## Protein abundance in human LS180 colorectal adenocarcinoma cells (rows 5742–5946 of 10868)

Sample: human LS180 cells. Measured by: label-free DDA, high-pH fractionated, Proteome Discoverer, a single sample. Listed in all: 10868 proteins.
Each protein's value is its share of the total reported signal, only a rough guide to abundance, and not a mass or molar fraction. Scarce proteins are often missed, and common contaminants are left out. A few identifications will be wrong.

Phospholipid transfer protein C2CD2L (C2CD2L): 10 ppm; Trefoil factor 1 (TFF1): 10 ppm; Ras-related protein Rab-17 (RAB17): 10 ppm; Probable aminopeptidase NPEPL1 (NPEPL1): 10 ppm; Proton-transporting V-type ATPase complex assembly regulator TMEM9 (TMEM9): 10 ppm; MIT domain-containing protein 1 (MITD1): 10 ppm; TRAF family member-associated NF-kappa-B activator (TANK): 10 ppm; Non-structural maintenance of chromosomes element 4 homolog A (NSMCE4A): 10 ppm; Hepatocyte nuclear factor 4-alpha (HNF4A): 10 ppm; NEDD8-conjugating enzyme UBE2F (UBE2F): 10 ppm; Speckle targeted PIP5K1A-regulated poly(A) polymerase (TUT1): 10 ppm; M-phase inducer phosphatase 3 (CDC25C): 10 ppm; Inositol polyphosphate 5-phosphatase K (INPP5K): 10 ppm; Small kinetochore-associated protein (KNSTRN): 10 ppm; Lysophospholipid acyltransferase 5 (LPCAT3): 10 ppm; Calcium-independent phospholipase A2-gamma (PNPLA8): 10 ppm; Volume-regulated anion channel subunit LRRC8D (LRRC8D): 10 ppm; Cytochrome b-245 chaperone 1 (CYBC1): 10 ppm; Intraflagellar transport protein 74 homolog (IFT74): 10 ppm; Ephrin-B1 (EFNB1): 10 ppm; Protein Smaug homolog 2 (SAMD4B): 10 ppm; Epoxide hydrolase 4 (EPHX4): 10 ppm.
SWI/SNF-related matrix-associated actin-dependent regulator of chromatin subfamily E member 1-related (HMG20B): 10 ppm; E3 ubiquitin ligase TRAF3IP2 (TRAF3IP2): 10 ppm; Zinc finger MIZ domain-containing protein 2 (ZMIZ2): 10 ppm; Myotubularin-related protein 11 (MTMR11): 10 ppm; Contactin-associated protein 1 (CNTNAP1): 10 ppm; Liprin-alpha-3 (PPFIA3): 10 ppm; Glyceraldehyde-3-phosphate dehydrogenase, testis-specific (GAPDHS): 10 ppm; DNA repair protein XRCC3 (XRCC3): 10 ppm; Solute carrier family 12 member 4 (SLC12A4): 10 ppm; Elongator complex protein 6 (ELP6): 10 ppm; BRCA1-A complex subunit Abraxas 1 (ABRAXAS1): 10 ppm; Calcyphosin (CAPS): 10 ppm; Protein Niban 1 (NIBAN1): 10 ppm; Glycylpeptide N-tetradecanoyltransferase 2 (NMT2): 10 ppm; KICSTOR complex protein ITFG2 (ITFG2): 10 ppm; Prothymosin alpha (PTMA): 10 ppm; Checkpoint protein HUS1 (HUS1): 10 ppm; cGMP-inhibited 3',5'-cyclic phosphodiesterase 3A (PDE3A): 10 ppm; BLOC-2 complex member HPS5 (HPS5): 10 ppm; Retinaldehyde dehydrogenase 3 (ALDH1A3): 10 ppm; G2/mitotic-specific cyclin-B1 (CCNB1): 10 ppm; Nectin-4 (NECTIN4): 10 ppm.
Mitochondrial nucleoid-associated protein 1 (MTNAP1): 10 ppm; Ras-related C3 botulinum toxin substrate 2 (RAC2): 10 ppm; Sestrin-2 (SESN2): 10 ppm; Phytanoyl-CoA dioxygenase, peroxisomal (PHYH): 10 ppm; Protein fem-1 homolog A (FEM1A): 10 ppm; E3 SUMO-protein ligase NSE2 (NSMCE2): 10 ppm; Bcl2-associated agonist of cell death (BAD): 10 ppm; PRKR-interacting protein 1 (PRKRIP1): 10 ppm; D-2-hydroxyglutarate dehydrogenase, mitochondrial (D2HGDH): 10 ppm; Cilia- and flagella-associated protein 298 (CFAP298): 10 ppm; TBC1 domain family member 2B (TBC1D2B): 10 ppm; COMM domain-containing protein 8 (COMMD8): 10 ppm; T-box transcription factor TBX3 (TBX3): 10 ppm; Protein phosphatase 1L (PPM1L): 10 ppm; Protein unc-13 homolog D (UNC13D): 10 ppm; Cyclin-dependent kinase 8 (CDK8): 10 ppm; MAP kinase-activated protein kinase 3 (MAPKAPK3): 10 ppm; Succinate dehydrogenase [ubiquinone] cytochrome b small subunit, mitochondrial (SDHD): 10 ppm; Cytochrome c oxidase copper chaperone (COX17): 10 ppm; Zinc finger SWIM domain-containing protein 8 (ZSWIM8): 10 ppm; Acyl-coenzyme A thioesterase THEM4 (THEM4): 10 ppm; DNA repair endonuclease XPF (ERCC4): 10 ppm.
Alpha- and gamma-adaptin-binding protein p34 (AAGAB): 10 ppm; Transmembrane protein 160 (TMEM160): 10 ppm; DNA ligase 4 (LIG4): 10 ppm; Trophoblast glycoprotein (TPBG): 10 ppm; Hsp90 co-chaperone Cdc37-like 1 (CDC37L1): 10 ppm; GRB10-interacting GYF protein 1 (GIGYF1): 10 ppm; Rho GTPase-activating protein 44 (ARHGAP44): 10 ppm; Protein cereblon (CRBN): 10 ppm; B-cell receptor-associated protein 29 (BCAP29): 10 ppm; Glycosyltransferase 8 domain-containing protein 1 (GLT8D1): 10 ppm; Exostosin-2 (EXT2): 10 ppm; Vang-like protein 1 (VANGL1): 10 ppm; Leucine zipper putative tumor suppressor 3 (LZTS3): 10 ppm; Tropomyosin beta chain (TPM2): 10 ppm; Pleckstrin homology domain-containing family A member 3 (PLEKHA3): 10 ppm; Pituitary tumor-transforming gene 1 protein-interacting protein (PTTG1IP): 9.9 ppm; Protein IMPACT (IMPACT): 9.9 ppm; Ubinuclein-1 (UBN1): 9.9 ppm; Unconventional myosin-Ia (MYO1A): 9.9 ppm; Transcription initiation factor TFIID subunit 9 (TAF9): 9.9 ppm; Solute carrier family 53 member 1 (XPR1): 9.9 ppm; Kinesin-like protein KIF18B (KIF18B): 9.9 ppm.
Exonuclease 1 (EXO1): 9.9 ppm; Actin filament-associated protein 1 (AFAP1): 9.9 ppm; Glycosaminoglycan xylosylkinase (FAM20B): 9.9 ppm; Mediator of RNA polymerase II transcription subunit 4 (MED4): 9.9 ppm; DET1- and DDB1-associated protein 1 (DDA1): 9.9 ppm; E3 ubiquitin-protein ligase TRIM38 (TRIM38): 9.9 ppm; Breast cancer metastasis-suppressor 1 (BRMS1): 9.9 ppm; Small G protein signaling modulator 3 (SGSM3): 9.9 ppm; Trinucleotide repeat-containing gene 18 protein (TNRC18): 9.8 ppm; TNFAIP3-interacting protein 2 (TNIP2): 9.8 ppm; Casein kinase I isoform gamma-3 (CSNK1G3): 9.8 ppm; Vesicle transport through interaction with t-SNAREs homolog 1B (VTI1B): 9.8 ppm; Receptor-type tyrosine-protein phosphatase eta (PTPRJ): 9.8 ppm; Glucocorticoid receptor (NR3C1): 9.8 ppm; Microtubule-associated protein 1A (MAP1A): 9.8 ppm; Protein unc-93 homolog B1 (UNC93B1): 9.8 ppm; Radixin (RDX): 9.8 ppm; Carnosine N-methyltransferase (CARNMT1): 9.8 ppm; Mitochondrial protein C2orf69 (C2orf69): 9.8 ppm; Protein KIBRA (WWC1): 9.8 ppm; Retinoblastoma-like protein 2 (RBL2): 9.8 ppm; Cyclin-H (CCNH): 9.8 ppm.
Pannexin-1 (PANX1): 9.8 ppm; Solute carrier family 25 member 35 (SLC25A35): 9.8 ppm; Abnormal spindle-like microcephaly-associated protein (ASPM): 9.8 ppm; Magnesium-dependent phosphatase 1 (MDP1): 9.8 ppm; E3 ubiquitin-protein ligase RNF5 (RNF5): 9.8 ppm; Trafficking protein particle complex subunit 2-like protein (TRAPPC2L): 9.7 ppm; CBP80/20-dependent translation initiation factor (CTIF): 9.7 ppm; Trinucleotide repeat-containing gene 6A protein (TNRC6A): 9.7 ppm; Dual serine/threonine and tyrosine protein kinase (DSTYK): 9.7 ppm; HAUS augmin-like complex subunit 8 (HAUS8): 9.7 ppm; Retroelement silencing factor 1 (RESF1): 9.7 ppm; Torsin-3A (TOR3A): 9.7 ppm; Peroxisomal acyl-coenzyme A oxidase 3 (ACOX3): 9.7 ppm; Prolyl 3-hydroxylase 3 (P3H3): 9.7 ppm; Denticleless protein homolog (DTL): 9.7 ppm; Prominin-2 (PROM2): 9.7 ppm; tRNA-uridine aminocarboxypropyltransferase 2 (DTWD2): 9.7 ppm; Ubiquitin carboxyl-terminal hydrolase 30 (USP30): 9.7 ppm; GATOR1 complex protein NPRL3 (NPRL3): 9.7 ppm; PH domain leucine-rich repeat-containing protein phosphatase 1 (PHLPP1): 9.7 ppm; Tetratricopeptide repeat protein 7A (TTC7A): 9.7 ppm; Sarcoplasmic/endoplasmic reticulum calcium ATPase 3 (ATP2A3): 9.7 ppm.
Cyclin-dependent kinase 18 (CDK18): 9.7 ppm; Transcription factor Gibbin (AHDC1): 9.7 ppm; SHC SH2 domain-binding protein 1 (SHCBP1): 9.7 ppm; Mitochondrial import receptor subunit TOM20 homolog (TOMM20): 9.6 ppm; Nuclear envelope pore membrane protein POM 121 (POM121): 9.6 ppm; Volume-regulated anion channel subunit LRRC8E (LRRC8E): 9.6 ppm; RNA guanine-N7 methyltransferase activating subunit (RAMAC): 9.6 ppm; Mid1-interacting protein 1 (MID1IP1): 9.6 ppm; Calcium/calmodulin-dependent protein kinase kinase 2 (CAMKK2): 9.6 ppm; AP-4 complex accessory subunit RUSC2 (RUSC2): 9.6 ppm; Sulfotransferase 1C2 (SULT1C2): 9.6 ppm; Zinc finger protein 618 (ZNF618): 9.6 ppm; Tetratricopeptide repeat protein 28 (TTC28): 9.6 ppm; Sphingosine-1-phosphate phosphatase 1 (SGPP1): 9.6 ppm; PDZ domain-containing protein 11 (PDZD11): 9.6 ppm; Kelch-like protein 11 (KLHL11): 9.6 ppm; Rho guanine nucleotide exchange factor 17 (ARHGEF17): 9.6 ppm; Claudin domain-containing protein 1 (CLDND1): 9.6 ppm; DNA dC->dU-editing enzyme APOBEC-3B (APOBEC3B): 9.6 ppm; Phospholipid-transporting ATPase ABCA3 (ABCA3): 9.6 ppm; Phospholipase B-like 1 (PLBD1): 9.6 ppm; RAC-gamma serine/threonine-protein kinase (AKT3): 9.6 ppm.
Gap junction alpha-1 protein (GJA1): 9.6 ppm; Polyprenal reductase (SRD5A3): 9.6 ppm; Inositol polyphosphate-4-phosphatase type I A (INPP4A): 9.6 ppm; Endosome-associated-trafficking regulator 1 (ENTR1): 9.6 ppm; GATOR1 complex protein NPRL2 (NPRL2): 9.5 ppm; Optineurin (OPTN): 9.5 ppm; Protein SSXT (SS18): 9.5 ppm; Tenascin (TNC): 9.5 ppm; AN1-type zinc finger protein 2B (ZFAND2B): 9.5 ppm; Methenyltetrahydrofolate synthase domain-containing protein (MTHFSD): 9.5 ppm; Serine incorporator 5 (SERINC5): 9.5 ppm; Puratrophin-1 (PLEKHG4): 9.5 ppm; Polypeptide N-acetylgalactosaminyltransferase 12 (GALNT12): 9.5 ppm; Arginine-hydroxylase NDUFAF5, mitochondrial (NDUFAF5): 9.5 ppm; Biogenesis of lysosome-related organelles complex 1 subunit 4 (BLOC1S4): 9.5 ppm; Cell division cycle protein 20 homolog (CDC20): 9.5 ppm; Epsin-2 (EPN2): 9.5 ppm; Phosducin-like protein (PDCL): 9.5 ppm; RNA exonuclease 1 homolog (REXO1): 9.5 ppm; E3 ubiquitin-protein transferase RMND5A (RMND5A): 9.5 ppm; RING finger and CHY zinc finger domain-containing protein 1 (RCHY1): 9.5 ppm; Transcription factor SPT20 homolog (SUPT20H): 9.5 ppm.
AP-4 complex subunit mu-1 (AP4M1): 9.5 ppm; Centriole and centriolar satellite protein OFD1 (OFD1): 9.5 ppm; Perilipin-2 (PLIN2): 9.5 ppm; Integral membrane protein GPR180 (GPR180): 9.5 ppm; Mediator of RNA polymerase II transcription subunit 13-like (MED13L): 9.5 ppm; F-box only protein 9 (FBXO9): 9.4 ppm; Peroxisomal leader peptide-processing protease (TYSND1): 9.4 ppm; 2-5A-dependent ribonuclease (RNASEL): 9.4 ppm; RNA-binding protein Nova-2 (NOVA2): 9.4 ppm; Elongator complex protein 5 (ELP5): 9.4 ppm; E3 ubiquitin-protein ligase RNF149 (RNF149): 9.4 ppm; Pseudouridine-5'-phosphatase (PUDP): 9.4 ppm; HAUS augmin-like complex subunit 2 (HAUS2): 9.4 ppm; BET1-like protein (BET1L): 9.4 ppm; Serine/threonine-protein kinase B-raf (BRAF): 9.4 ppm; Zinc finger protein with KRAB and SCAN domains 1 (ZKSCAN1): 9.4 ppm; Collagen alpha-1(XIV) chain (COL14A1): 9.4 ppm; HMG domain-containing protein 4 (HMGXB4): 9.3 ppm; Protein-lysine N-methyltransferase SMYD4 (SMYD4): 9.3 ppm; Probable glutathione peroxidase 8 (GPX8): 9.3 ppm; Phospholipid-transporting ATPase IF (ATP11B): 9.3 ppm; COMM domain-containing protein 7 (COMMD7): 9.3 ppm.
Methyl-CpG-binding domain protein 1 (MBD1): 9.3 ppm; Mitochondrial glutathione transporter SLC25A40 (SLC25A40): 9.3 ppm; Growth/differentiation factor 15 (GDF15): 9.3 ppm; Protein YIPF5 (YIPF5): 9.3 ppm; Probable splicing factor YJU2B (YJU2B): 9.3 ppm; Nurim (NRM): 9.3 ppm; Ribonuclease P protein subunit p25-like protein (RPP25L): 9.3 ppm.